## RNF8 – E3 ubiquitin-protein ligase RNF8, Homo sapiens

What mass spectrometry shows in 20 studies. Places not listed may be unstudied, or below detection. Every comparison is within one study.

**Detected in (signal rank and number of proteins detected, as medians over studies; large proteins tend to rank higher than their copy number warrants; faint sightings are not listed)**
HCT116 cells | no. 6100 of 11000 (1 study)
HEK293T cells | no. 5800 of 8800 (2 studies, 4900 to 6800)
induced pluripotent stem cells | no. 6500 of 9600 (1 study)
embryoid bodies | no. 6500 of 9500 (1 study)
LS180 cells | no. 7000 of 11000 (1 study)

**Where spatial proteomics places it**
nucleus | NCI-H1568 cells, NCI-H1975 cells, NCI-H2009 cells
nuclear body | HEK293 cells

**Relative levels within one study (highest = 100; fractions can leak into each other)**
HCC1187 cells 100, BT-549 cells 86, HCC1954 cells 85, LCC2 cells 84, down to HCC70 cells 55

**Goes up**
Torin2 (24 h) vs DMSO [human HMC3 microglial cells]: 1.5x (n=3)
500 nM brequinar (24 h) vs DMSO [human PaTu-8902 pancreatic cancer cells]: 1.4x (n=3)
5 uM brequinar (24 h) vs DMSO [human PaTu-8902 pancreatic cancer cells]: 1.7x (n=3)
temozolomide for 6 days vs untreated [human U251 glioblastoma cells under continuous temozolomide treatment]: 2.2x (n=5)

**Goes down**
day 2 vs day 0 of neuronal differentiation [H9 human embryonic stem cells differentiating into induced neurons by NGN2 induction]: 1.3x (n=2)
day 4 vs day 0 of neuronal differentiation [H9 human embryonic stem cells differentiating into induced neurons by NGN2 induction]: 1.6x (n=2)
day 6 vs day 0 of neuronal differentiation [H9 human embryonic stem cells differentiating into induced neurons by NGN2 induction]: 1.7x (n=2)
day 8 vs day 0 of neuronal differentiation [H9 human embryonic stem cells differentiating into induced neurons by NGN2 induction]: 1.5x (n=2); this study has 2 more such comparisons
doxycycline-induced CDS2 knockout vs DMSO vehicle [human OMM2.5 uveal melanoma cells expressing Cas9 with a doxycycline-inducible CDS2 sgRNA]: 1.3x (n=3)
MVA infection (4 h) vs mock-infected (4 h) [PMA-differentiated human THP-1 macrophages]: 1.5x (n=2)
MVA infection (12 h) vs mock-infected (12 h) [PMA-differentiated human THP-1 macrophages]: 3.5x (n=2)
MVA infection with cytosine arabinoside (12 h) vs mock-infected (12 h) [PMA-differentiated human THP-1 macrophages]: 3.1x (n=2)
heat-inactivated MVA (12 h) vs mock-infected (12 h) [PMA-differentiated human THP-1 macrophages]: 1.5x (n=2)
2% DMSO vs N2B27 medium without DMSO [human naive pluripotent stem cells differentiated in 2D culture toward trophectoderm]: 1.5x

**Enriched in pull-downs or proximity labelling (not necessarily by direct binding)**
BirA*-CAPAM pull-down vs BirA* alone [streptavidin BioID pull-downs from human HEK293 T-REx Flp-In cells]: quantified only in CAPAM bait (n=3)
METTL3-BirA* (C-terminal) pull-down vs BirA* alone [streptavidin BioID pull-downs from human HEK293 T-REx Flp-In cells]: 4.4x (n=4)
METTL3-BirA* (C-terminal) pull-down vs NLS-BirA* [streptavidin BioID pull-downs from human HEK293 T-REx Flp-In cells]: 3.9x (n=4)
BirA-RAD18 vs BirA control, both UV-exposed with biotin [streptavidin pull-downs from human HEK-293 cells expressing AP-ubiquitin and BirA constructs]: 2.1x (n=3)
C-terminal BirA-PAX3-FOXO1 proximity labelling vs BirA alone [streptavidin pull-downs of biotinylated proteins from human HEK293T cells]: 4.9x (n=4)

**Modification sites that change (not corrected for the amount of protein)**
S157 phosphorylation (O76064): 10% serum (10 min) vs untreated [human BT-474 cells]: 1.6x higher (n=4)
S157 phosphorylation (O76064): 10% serum (10 min) vs untreated [human DLD-1 cells]: 2.5x higher (n=4)
S157 phosphorylation (O76064): 10% serum (10 min) vs untreated [human HaCaT cells]: 2.5x higher (n=4)
S157 phosphorylation (O76064): glucagon vs vehicle [human hepatocellular carcinoma cells, phosphopeptide-enriched]: 6.1x higher (n=4)
S157 phosphorylation (O76064): 10% serum (10 min) vs untreated [human MIA PaCa-2 cells]: 1.7x higher (n=4)
S157 phosphorylation (O76064): 10% serum (10 min) vs untreated [human ML-1 cells]: 1.5x higher (n=4)
S157 phosphorylation (O76064): okadaic acid vs untreated [human retinal pigment epithelial cells]: 1.4x lower (n=3)